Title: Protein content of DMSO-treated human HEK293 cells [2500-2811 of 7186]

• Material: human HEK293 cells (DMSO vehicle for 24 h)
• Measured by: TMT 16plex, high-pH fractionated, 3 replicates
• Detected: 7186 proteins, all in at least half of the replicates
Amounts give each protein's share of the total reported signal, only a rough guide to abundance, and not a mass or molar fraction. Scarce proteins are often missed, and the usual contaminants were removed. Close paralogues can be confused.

2500. USP22, Ubiquitin carboxyl-terminal hydrolase 22 [Q9UPT9]  0.011%
2501. CTNNAL1, Alpha-catulin [Q9UBT7]  0.011%
2502. TAF6, Transcription initiation factor TFIID subunit 6 [P49848]  0.011%
2503. RPTOR, Regulatory-associated protein of mTOR [Q8N122]  0.011%
2504. RAB9A, Ras-related protein Rab-9A [P51151]  0.011%
2505. APPL1, DCC-interacting protein 13-alpha [Q9UKG1]  0.011%
2506. SCAMP1, Secretory carrier-associated membrane protein 1 [O15126]  0.011%
2507. PSMG1, Proteasome assembly chaperone 1 [O95456]  0.011%
2508. AKT2, RAC-beta serine/threonine-protein kinase [P31751]  0.011%
2509. PPP1R18, Phostensin [Q6NYC8]  0.011%
2510. VPS33A, Vacuolar protein sorting-associated protein 33A [Q96AX1]  0.011%
2511. SOS1, Son of sevenless homolog 1 [Q07889]  0.011%
2512. MED24, Mediator of RNA polymerase II transcription subunit 24 [O75448]  0.011%
2513. PIGS, GPI-anchor transamidase component PIGS [Q96S52]  0.011%
2514. POLD2, DNA polymerase delta subunit 2 [P49005]  0.011%
2515. PCYT2, Ethanolamine-phosphate cytidylyltransferase [Q99447]  0.011%
2516. DDX31, ATP-dependent DNA helicase DDX31 [Q9H8H2]  0.011%
2517. SPTLC1, Serine palmitoyltransferase 1 [O15269]  0.011%
2518. LEMD2, LEM domain-containing protein 2 [Q8NC56]  0.011%
2519. EPN1, Epsin-1 [Q9Y6I3]  0.011%
2520. NELFCD, Negative elongation factor C/D [Q8IXH7]  0.011%
2521. MTMR2, Phosphatidylinositol-3,5-bisphosphate 3-phosphatase MTMR2 [Q13614]  0.011%
2522. FIP1L1, Pre-mRNA 3'-end-processing factor FIP1 [Q6UN15]  0.011%
2523. TRNT1, CCA tRNA nucleotidyltransferase 1, mitochondrial [Q96Q11]  0.011%
2524. WIZ, Protein Wiz [O95785]  0.011%
2525. UCHL5, Ubiquitin carboxyl-terminal hydrolase isozyme L5 [Q9Y5K5]  0.011%
2526. SMPD4, Sphingomyelin phosphodiesterase 4 [Q9NXE4]  0.011%
2527. AGO2, Protein argonaute-2 [Q9UKV8]  0.011%
2528. PHC2, Polyhomeotic-like protein 2 [Q8IXK0]  0.011%
2529. SIRT1, NAD-dependent protein deacetylase sirtuin-1 [Q96EB6]  0.011%
2530. ADD2, Beta-adducin [P35612]  0.011%
2531. ZNF830, Zinc finger protein 830 [Q96NB3]  0.011%
2532. TRIOBP, TRIO and F-actin-binding protein [Q9H2D6]  0.011%
2533. VPS33B, Vacuolar protein sorting-associated protein 33B [Q9H267]  0.011%
2534. BOP1, Ribosome biogenesis protein BOP1 [Q14137]  0.011%
2535. C15orf38-AP3S2, Protein C15orf38-AP3S2 [A0A0A6YYH1]  0.011%
2536. NSD2, Histone-lysine N-methyltransferase NSD2 [O96028]  0.011%
2537. TMTC3, Protein O-mannosyl-transferase TMTC3 [Q6ZXV5]  0.011%
2538. MTX1, Metaxin-1 [Q13505]  0.011%
2539. TMED10, Transmembrane emp24 domain-containing protein 10 [P49755]  0.011%
2540. MRPL38, Large ribosomal subunit protein mL38 [Q96DV4]  0.011%
2541. ARF5, ADP-ribosylation factor 5 [P84085]  0.011%
2542. ABCB7, Iron-sulfur clusters transporter ABCB7, mitochondrial [O75027]  0.011%
2543. HAUS8, HAUS augmin-like complex subunit 8 [Q9BT25]  0.011%
2544. LRWD1, Leucine-rich repeat and WD repeat-containing protein 1 [Q9UFC0]  0.011%
2545. SERPINB9, Serpin B9 [P50453]  0.011%
2546. NELFA, Negative elongation factor A [Q9H3P2]  0.011%
2547. ECHDC1, Ethylmalonyl-CoA decarboxylase [Q9NTX5]  0.011%
2548. HIBADH, 3-hydroxyisobutyrate dehydrogenase, mitochondrial [P31937]  0.011%
2549. VPS51, Vacuolar protein sorting-associated protein 51 homolog [Q9UID3]  0.011%
2550. WTAP, Pre-mRNA-splicing regulator WTAP [Q15007]  0.011%
2551. MTMR6, Phosphatidylinositol-3,5-bisphosphate 3-phosphatase MTMR6 [Q9Y217]  0.011%
2552. TBC1D4, TBC1 domain family member 4 [O60343]  0.011%
2553. ASCC2, Activating signal cointegrator 1 complex subunit 2 [Q9H1I8]  0.011%
2554. NDUFA5, NADH dehydrogenase [ubiquinone] 1 alpha subcomplex subunit 5 [Q16718]  0.011%
2555. AMOT, Angiomotin [Q4VCS5]  0.011%
2556. DNAAF10, Dynein axonemal assembly factor 10 [Q96MX6]  0.011%
2557. CAMSAP3, Calmodulin-regulated spectrin-associated protein 3 [Q9P1Y5]  0.011%
2558. HSPA13, Heat shock 70 kDa protein 13 [P48723]  0.011%
2559. FASTKD2, FAST kinase domain-containing protein 2, mitochondrial [Q9NYY8]  0.011%
2560. TUBG1/TUBG2, Tubulin gamma-1 chain [P23258]  0.011%
2561. RAB12, Ras-related protein Rab-12 [Q6IQ22]  0.011%
2562. WFS1, Wolframin [O76024]  0.011%
2563. GALK1, Galactokinase [P51570]  0.011%
2564. USP19, Ubiquitin carboxyl-terminal hydrolase 19 [O94966]  0.01%
2565. FARP1, FERM, ARHGEF and pleckstrin domain-containing protein 1 [Q9Y4F1]  0.01%
2566. SAAL1, Protein SAAL1 [Q96ER3]  0.01%
2567. LCMT1, Leucine carboxyl methyltransferase 1 [Q9UIC8]  0.01%
2568. BAIAP2, BAR/IMD domain-containing adapter protein 2 [Q9UQB8]  0.01%
2569. ZPR1, Zinc finger protein ZPR1 [O75312]  0.01%
2570. MGA, MAX gene-associated protein [Q8IWI9]  0.01%
2571. PRMT3, Protein arginine N-methyltransferase 3 [O60678]  0.01%
2572. CEP290, Centrosomal protein of 290 kDa [O15078]  0.01%
2573. ITGA2, Integrin alpha-2 [P17301]  0.01%
2574. PRXL2A, Peroxiredoxin-like 2A [Q9BRX8]  0.01%
2575. NAPRT, Nicotinate phosphoribosyltransferase [Q6XQN6]  0.01%
2576. BLTP3A, Bridge-like lipid transfer protein family member 3A [Q6BDS2]  0.01%
2577. FRA10AC1, Protein FRA10AC1 [Q70Z53]  0.01%
2578. CIRBP, Cold-inducible RNA-binding protein [Q14011]  0.01%
2579. PTPN6, Tyrosine-protein phosphatase non-receptor type 6 [P29350]  0.01%
2580. PHF2, Lysine-specific demethylase PHF2 [O75151]  0.01%
2581. ARL3, ADP-ribosylation factor-like protein 3 [P36405]  0.01%
2582. CSTF1, Cleavage stimulation factor subunit 1 [Q05048]  0.01%
2583. MOSPD2, Motile sperm domain-containing protein 2 [Q8NHP6]  0.01%
2584. M6PR, Cation-dependent mannose-6-phosphate receptor [P20645]  0.01%
2585. ZC3HC1, Zinc finger C3HC-type protein 1 [Q86WB0]  0.01%
2586. CCNH, Cyclin-H [P51946]  0.01%
2587. COG6, Conserved oligomeric Golgi complex subunit 6 [Q9Y2V7]  0.01%
2588. RAB6B, Ras-related protein Rab-6B [Q9NRW1]  0.01%
2589. AAAS, Aladin [Q9NRG9]  0.01%
2590. MRPS15, Small ribosomal subunit protein uS15m [P82914]  0.01%
2591. HMGN2, Non-histone chromosomal protein HMG-17 [P05204]  0.01%
2592. HAGH, Hydroxyacylglutathione hydrolase, mitochondrial [Q16775]  0.01%
2593. MIOS, GATOR2 complex protein MIOS [Q9NXC5]  0.01%
2594. PIGT, GPI-anchor transamidase component PIGT [Q969N2]  0.01%
2595. FECH, Ferrochelatase, mitochondrial [P22830]  0.01%
2596. HMGN4, High mobility group nucleosome-binding domain-containing protein 4 [O00479]  0.01%
2597. PMVK, Phosphomevalonate kinase [Q15126]  0.01%
2598. LIMS1, LIM and senescent cell antigen-like-containing domain protein 1 [P48059]  0.01%
2599. NCBP3, Nuclear cap-binding protein subunit 3 [Q53F19]  0.01%
2600. STK10, Serine/threonine-protein kinase 10 [O94804]  0.01%
2601. RPS26, Small ribosomal subunit protein eS26 [P62854]  0.01%
2602. MAP3K20, Mitogen-activated protein kinase kinase kinase 20 [Q9NYL2]  0.01%
2603. LSR, Lipolysis-stimulated lipoprotein receptor [Q86X29]  0.01%
2604. CZIB, CXXC motif containing zinc binding protein [Q9NWV4]  0.01%
2605. MRPS30, Large ribosomal subunit protein mL65 [Q9NP92]  0.01%
2606. S100A13, Protein S100-A13 [Q99584]  0.01%
2607. TRA2B, Transformer-2 protein homolog beta [P62995]  0.01%
2608. UROD, Uroporphyrinogen decarboxylase [P06132]  0.01%
2609. HDHD5, Haloacid dehalogenase-like hydrolase domain-containing 5 [Q9BXW7]  0.01%
2610. CLNS1A, Methylosome subunit pICln [P54105]  0.01%
2611. HCCS, Holocytochrome c-type synthase [P53701]  0.01%
2612. MALT1, Mucosa-associated lymphoid tissue lymphoma translocation protein 1 [Q9UDY8]  0.01%
2613. PSME2, Proteasome activator complex subunit 2 [Q9UL46]  0.01%
2614. MRPL19, Large ribosomal subunit protein bL19m [P49406]  0.01%
2615. MRPS23, Small ribosomal subunit protein mS23 [Q9Y3D9]  0.01%
2616. DYNLL1, Dynein light chain 1, cytoplasmic [P63167]  0.01%
2617. ALG5, Dolichyl-phosphate beta-glucosyltransferase [Q9Y673]  0.01%
2618. NEK7, Serine/threonine-protein kinase Nek7 [Q8TDX7]  0.01%
2619. BUB1, Mitotic checkpoint serine/threonine-protein kinase BUB1 [O43683]  0.01%
2620. FASTKD5, FAST kinase domain-containing protein 5, mitochondrial [Q7L8L6]  0.01%
2621. SORD, Sorbitol dehydrogenase [Q00796]  0.01%
2622. MRPS7, Small ribosomal subunit protein uS7m [Q9Y2R9]  0.01%
2623. PTGES2, Prostaglandin E synthase 2 [Q9H7Z7]  0.01%
2624. UTP11, Probable U3 small nucleolar RNA-associated protein 11 [Q9Y3A2]  0.01%
2625. ZNF207, BUB3-interacting and GLEBS motif-containing protein ZNF207 [O43670]  0.01%
2626. FAM111B, Serine protease FAM111B [Q6SJ93]  0.01%
2627. EXOSC7, Exosome complex component RRP42 [Q15024]  0.01%
2628. KIF3B, Kinesin-like protein KIF3B [O15066]  0.01%
2629. GORASP2, Golgi reassembly-stacking protein 2 [Q9H8Y8]  0.01%
2630. CHMP5, Charged multivesicular body protein 5 [Q9NZZ3]  0.01%
2631. SUN2, SUN domain-containing protein 2 [Q9UH99]  0.01%
2632. BCR, Breakpoint cluster region protein [P11274]  0.01%
2633. PML, Protein PML [P29590]  0.01%
2634. LSM14B, Protein LSM14 homolog B [Q9BX40]  0.01%
2635. FNBP1L, Formin-binding protein 1-like [Q5T0N5]  0.01%
2636. BOLA2, BolA-like protein 2 [Q9H3K6]  0.01%
2637. ACBD5, Acyl-CoA-binding domain-containing protein 5 [Q5T8D3]  0.01%
2638. RALBP1, RalA-binding protein 1 [Q15311]  0.01%
2639. NF2, Merlin [P35240]  0.01%
2640. TMEM109, Voltage-gated monoatomic cation channel TMEM109 [Q9BVC6]  0.01%
2641. RBM19, Probable RNA-binding protein 19 [Q9Y4C8]  0.01%
2642. DNAJB6, DnaJ homolog subfamily B member 6 [O75190]  0.01%
2643. MTHFD2, Bifunctional methylenetetrahydrofolate dehydrogenase/cyclohydrolase, mitochondrial [P13995]  0.01%
2644. PRKCI, Protein kinase C iota type [P41743]  0.01%
2645. YKT6, Synaptobrevin homolog YKT6 [O15498]  0.01%
2646. MRI1, Methylthioribose-1-phosphate isomerase [Q9BV20]  0.01%
2647. DLG1, Disks large homolog 1 [Q12959]  0.01%
2648. MOXD1, DBH-like monooxygenase protein 1 [Q6UVY6]  0.01%
2649. BRAT1, Integrator complex assembly factor BRAT1 [Q6PJG6]  0.01%
2650. COX6C, Cytochrome c oxidase subunit 6C [P09669]  0.01%
2651. CASP7, Caspase-7 [P55210]  0.01%
2652. MOB1B/MOB1A, MOB kinase activator 1B [Q7L9L4]  0.01%
2653. THOC7, THO complex subunit 7 [Q6I9Y2]  0.01%
2654. GTF2B, Transcription initiation factor IIB [Q00403]  0.01%
2655. PNO1, RNA-binding protein PNO1 [Q9NRX1]  0.01%
2656. CNPY2, Protein canopy homolog 2 [Q9Y2B0]  0.01%
2657. EIF4E, Eukaryotic translation initiation factor 4E [P06730]  0.01%
2658. MRPL9, Large ribosomal subunit protein bL9m [Q9BYD2]  0.01%
2659. ZRANB2, Zinc finger Ran-binding domain-containing protein 2 [O95218]  0.01%
2660. NFKB1, Nuclear factor NF-kappa-B p105 subunit [P19838]  0.01%
2661. IGF1R, Insulin-like growth factor 1 receptor [P08069]  0.01%
2662. STAU2, Double-stranded RNA-binding protein Staufen homolog 2 [Q9NUL3]  0.01%
2663. CDC25C, M-phase inducer phosphatase 3 [P30307]  0.01%
2664. BUD31, Protein BUD31 homolog [P41223]  0.01%
2665. RRP9, U3 small nucleolar RNA-interacting protein 2 [O43818]  0.01%
2666. CBL, E3 ubiquitin-protein ligase CBL [P22681]  0.01%
2667. GABPA, GA-binding protein alpha chain [Q06546]  0.01%
2668. SEPTIN6, Septin-6 [Q14141]  0.01%
2669. RPS27, Small ribosomal subunit protein eS27 [P42677]  0.01%
2670. POLE3, DNA polymerase epsilon subunit 3 [Q9NRF9]  0.01%
2671. SLMAP, Sarcolemmal membrane-associated protein [Q14BN4]  0.01%
2672. WDR82, WD repeat-containing protein 82 [Q6UXN9]  0.01%
2673. CAAP1, Caspase activity and apoptosis inhibitor 1 [Q9H8G2]  0.01%
2674. RPP30, Ribonuclease P protein subunit p30 [P78346]  0.01%
2675. FUCA2, Plasma alpha-L-fucosidase [Q9BTY2]  0.01%
2676. MTCH2, Mitochondrial carrier homolog 2 [Q9Y6C9]  0.01%
2677. TCF20, Transcription factor 20 [Q9UGU0]  0.01%
2678. UBR7, Putative E3 ubiquitin-protein ligase UBR7 [Q8N806]  0.01%
2679. RAB11FIP1, Rab11 family-interacting protein 1 [Q6WKZ4]  0.01%
2680. GRAMD1A, Protein Aster-A [Q96CP6]  0.01%
2681. ACP1, Low molecular weight phosphotyrosine protein phosphatase [P24666]  0.01%
2682. HEBP2, Heme-binding protein 2 [Q9Y5Z4]  0.01%
2683. RPS6KA1, Ribosomal protein S6 kinase alpha-1 [Q15418]  0.01%
2684. CAMSAP2, Calmodulin-regulated spectrin-associated protein 2 [Q08AD1]  0.01%
2685. TTC27, Tetratricopeptide repeat protein 27 [Q6P3X3]  0.01%
2686. CNOT9, CCR4-NOT transcription complex subunit 9 [Q92600]  0.01%
2687. PDXP, Chronophin [Q96GD0]  0.0099%
2688. RPAP1, RNA polymerase II-associated protein 1 [Q9BWH6]  0.0099%
2689. GPATCH8, G patch domain-containing protein 8 [Q9UKJ3]  0.0099%
2690. TCF25, Ribosome quality control complex subunit TCF25 [Q9BQ70]  0.0099%
2691. SF3B4, Splicing factor 3B subunit 4 [Q15427]  0.0099%
2692. MAP4K5, Mitogen-activated protein kinase kinase kinase kinase 5 [Q9Y4K4]  0.0099%
2693. PHF14, PHD finger protein 14 [O94880]  0.0099%
2694. DDAH2, Putative hydrolase DDAH2 [O95865]  0.0099%
2695. SUMO1, Small ubiquitin-related modifier 1 [P63165]  0.0099%
2696. RIOK2, Serine/threonine-protein kinase RIO2 [Q9BVS4]  0.0099%
2697. BMI1, Polycomb complex protein BMI-1 [P35226]  0.0099%
2698. MRPL28, Large ribosomal subunit protein bL28m [Q13084]  0.0099%
2699. PUS1, Pseudouridylate synthase 1 homolog [Q9Y606]  0.0099%
2700. GPATCH4, G patch domain-containing protein 4 [Q5T3I0]  0.0099%
2701. GYG1, Glycogenin-1 [P46976]  0.0099%
2702. SUMO3, Small ubiquitin-related modifier 3 [P55854]  0.0099%
2703. LPCAT1, Lysophosphatidylcholine acyltransferase 1 [Q8NF37]  0.0099%
2704. GLYR1, Cytokine-like nuclear factor N-PAC [Q49A26]  0.0099%
2705. COG8, Conserved oligomeric Golgi complex subunit 8 [Q96MW5]  0.0099%
2706. KSR1, Kinase suppressor of Ras 1 [Q8IVT5]  0.0099%
2707. HAUS5, HAUS augmin-like complex subunit 5 [O94927]  0.0099%
2708. SNX3, Sorting nexin-3 [O60493]  0.0099%
2709. CIAO1, Probable cytosolic iron-sulfur protein assembly protein CIAO1 [O76071]  0.0099%
2710. GAA, Lysosomal alpha-glucosidase [P10253]  0.0099%
2711. UPF3B, Regulator of nonsense transcripts 3B [Q9BZI7]  0.0099%
2712. LPP, Lipoma-preferred partner [Q93052]  0.0099%
2713. EGFR, Epidermal growth factor receptor [P00533]  0.0099%
2714. PIP4K2B, Phosphatidylinositol 5-phosphate 4-kinase type-2 beta [P78356]  0.0099%
2715. MAPKAPK2, MAP kinase-activated protein kinase 2 [P49137]  0.0099%
2716. ACAP2, Arf-GAP with coiled-coil, ANK repeat and PH domain-containing protein 2 [Q15057]  0.0099%
2717. IFIT5, Interferon-induced protein with tetratricopeptide repeats 5 [Q13325]  0.0099%
2718. TMEM209, Transmembrane protein 209 [Q96SK2]  0.0098%
2719. POM121, Nuclear envelope pore membrane protein POM 121 [Q96HA1]  0.0098%
2720. COTL1, Coactosin-like protein [Q14019]  0.0098%
2721. SSR1, Translocon-associated protein subunit alpha [P43307]  0.0098%
2722. TIGAR, Fructose-2,6-bisphosphatase TIGAR [Q9NQ88]  0.0098%
2723. UBXN4, UBX domain-containing protein 4 [Q92575]  0.0098%
2724. ALKBH5, RNA demethylase ALKBH5 [Q6P6C2]  0.0098%
2725. RNPS1, RNA-binding protein with serine-rich domain 1 [Q15287]  0.0098%
2726. RAB32, Ras-related protein Rab-32 [Q13637]  0.0098%
2727. POLR1E, DNA-directed RNA polymerase I subunit RPA49 [Q9GZS1]  0.0098%
2728. RANBP9, Ran-binding protein 9 [Q96S59]  0.0098%
2729. UBE2Z, Ubiquitin-conjugating enzyme E2 Z [Q9H832]  0.0098%
2730. HAUS3, HAUS augmin-like complex subunit 3 [Q68CZ6]  0.0098%
2731. ENSA, Alpha-endosulfine [O43768]  0.0098%
2732. CLPB, Mitochondrial disaggregase [Q9H078]  0.0098%
2733. GAR1, H/ACA ribonucleoprotein complex subunit 1 [Q9NY12]  0.0098%
2734. TACC1, Transforming acidic coiled-coil-containing protein 1 [O75410]  0.0098%
2735. SNX17, Sorting nexin-17 [Q15036]  0.0098%
2736. BAX, Apoptosis regulator BAX [Q07812]  0.0097%
2737. ZCCHC3, Zinc finger CCHC domain-containing protein 3 [Q9NUD5]  0.0097%
2738. INCENP, Inner centromere protein [Q9NQS7]  0.0097%
2739. CUL7, Cullin-7 [Q14999]  0.0097%
2740. PDCD6, Programmed cell death protein 6 [O75340]  0.0097%
2741. NEU1, Sialidase-1 [Q99519]  0.0097%
2742. PRPF38B, Pre-mRNA-splicing factor 38B [Q5VTL8]  0.0097%
2743. SLIRP, SRA stem-loop-interacting RNA-binding protein, mitochondrial [Q9GZT3]  0.0097%
2744. TBC1D10B, TBC1 domain family member 10B [Q4KMP7]  0.0097%
2745. PSAP, Prosaposin [P07602]  0.0097%
2746. ACSF2, Medium-chain acyl-CoA ligase ACSF2, mitochondrial [Q96CM8]  0.0097%
2747. TBK1, Serine/threonine-protein kinase TBK1 [Q9UHD2]  0.0097%
2748. RALGAPB, Ral GTPase-activating protein subunit beta [Q86X10]  0.0097%
2749. EMSY, BRCA2-interacting transcriptional repressor EMSY [Q7Z589]  0.0097%
2750. SRSF2, Serine/arginine-rich splicing factor 2 [Q01130]  0.0097%
2751. MCAM, Cell surface glycoprotein MUC18 [P43121]  0.0097%
2752. UBE2K, Ubiquitin-conjugating enzyme E2 K [P61086]  0.0097%
2753. PPFIBP1, Liprin-beta-1 [Q86W92]  0.0097%
2754. ANK2, Ankyrin-2 [Q01484]  0.0097%
2755. AKR7A2, Aflatoxin B1 aldehyde reductase member 2 [O43488]  0.0097%
2756. VPS18, Vacuolar protein sorting-associated protein 18 homolog [Q9P253]  0.0096%
2757. GET3, ATPase GET3 [O43681]  0.0096%
2758. APIP, Methylthioribulose-1-phosphate dehydratase [Q96GX9]  0.0096%
2759. FAH, Fumarylacetoacetase [P16930]  0.0096%
2760. CBS, Cystathionine beta-synthase [P35520]  0.0096%
2761. CSTF2, Cleavage stimulation factor subunit 2 [P33240]  0.0096%
2762. TRAPPC3, Trafficking protein particle complex subunit 3 [O43617]  0.0096%
2763. CDK13, Cyclin-dependent kinase 13 [Q14004]  0.0096%
2764. OTUD4, OTU domain-containing protein 4 [Q01804]  0.0096%
2765. PLCB3, 1-phosphatidylinositol 4,5-bisphosphate phosphodiesterase beta-3 [Q01970]  0.0096%
2766. RIMOC1, RAB7A-interacting MON1-CCZ1 complex subunit 1 [A6NDU8]  0.0096%
2767. A0A1W2PRB8, DUF1907 domain-containing protein  0.0096%
2768. STXBP4, Syntaxin-binding protein 4 [Q6ZWJ1]  0.0096%
2769. LIN28B, Protein lin-28 homolog B [Q6ZN17]  0.0096%
2770. ATP6V1E1, V-type proton ATPase subunit E 1 [P36543]  0.0096%
2771. CTTNBP2NL, CTTNBP2 N-terminal-like protein [Q9P2B4]  0.0096%
2772. CD63, CD63 antigen [P08962]  0.0096%
2773. WASF2, Actin-binding protein WASF2 [Q9Y6W5]  0.0096%
2774. PALS1, Protein PALS1 [Q8N3R9]  0.0096%
2775. NOB1, RNA-binding protein NOB1 [Q9ULX3]  0.0096%
2776. CUL4A, Cullin-4A [Q13619]  0.0096%
2777. DAG1, Dystroglycan 1 [Q14118]  0.0096%
2778. DDX39A, ATP-dependent RNA helicase DDX39A [O00148]  0.0096%
2779. POLR3E, DNA-directed RNA polymerase III subunit RPC5 [Q9NVU0]  0.0096%
2780. PSMD8, 26S proteasome non-ATPase regulatory subunit 8 [P48556]  0.0096%
2781. NUB1, NEDD8 ultimate buster 1 [Q9Y5A7]  0.0096%
2782. MFN2, Mitofusin-2 [O95140]  0.0095%
2783. SLC27A2, Long-chain fatty acid transport protein 2 [O14975]  0.0095%
2784. DHRS7B, Dehydrogenase/reductase SDR family member 7B [Q6IAN0]  0.0095%
2785. FDXR, NADPH:adrenodoxin oxidoreductase, mitochondrial [P22570]  0.0095%
2786. DPM1, Dolichol-phosphate mannosyltransferase subunit 1 [O60762]  0.0095%
2787. TMX1, Thioredoxin-related transmembrane protein 1 [Q9H3N1]  0.0095%
2788. KIF1C, Kinesin-like protein KIF1C [O43896]  0.0095%
2789. STK38, Serine/threonine-protein kinase 38 [Q15208]  0.0095%
2790. TELO2, Telomere length regulation protein TEL2 homolog [Q9Y4R8]  0.0095%
2791. WDR41, WD repeat-containing protein 41 [Q9HAD4]  0.0095%
2792. H1-0, Histone H1.0 [P07305]  0.0095%
2793. PTPN12, Tyrosine-protein phosphatase non-receptor type 12 [Q05209]  0.0095%
2794. CTSC, Dipeptidyl peptidase 1 [P53634]  0.0095%
2795. PON2, Serum paraoxonase/arylesterase 2 [Q15165]  0.0095%
2796. CD81, CD81 antigen [P60033]  0.0095%
2797. KLHDC4, Kelch domain-containing protein 4 [Q8TBB5]  0.0095%
2798. C19orf47, Uncharacterized protein C19orf47 [Q8N9M1]  0.0095%
2799. INTS4, Integrator complex subunit 4 [Q96HW7]  0.0095%
2800. THOC6, THO complex subunit 6 [Q86W42]  0.0095%
2801. SDCBP, Syntenin-1 [O00560]  0.0095%
2802. MTMR1, Phosphatidylinositol-3-phosphate phosphatase MTMR1 [Q13613]  0.0095%
2803. CARNMT1, Carnosine N-methyltransferase [Q8N4J0]  0.0095%
2804. METTL13, eEF1A lysine and N-terminal methyltransferase [Q8N6R0]  0.0094%
2805. SPTLC2, Serine palmitoyltransferase 2 [O15270]  0.0094%
2806. MRPS18A, Large ribosomal subunit protein mL66 [Q9NVS2]  0.0094%
2807. HECTD3, E3 ubiquitin-protein ligase HECTD3 [Q5T447]  0.0094%
2808. AURKA, Aurora kinase A [O14965]  0.0094%
2809. YY1, Transcriptional repressor protein YY1 [P25490]  0.0094%
2810. IPO8, Importin-8 [O15397]  0.0094%
2811. ORC4, Origin recognition complex subunit 4 [O43929]  0.0094%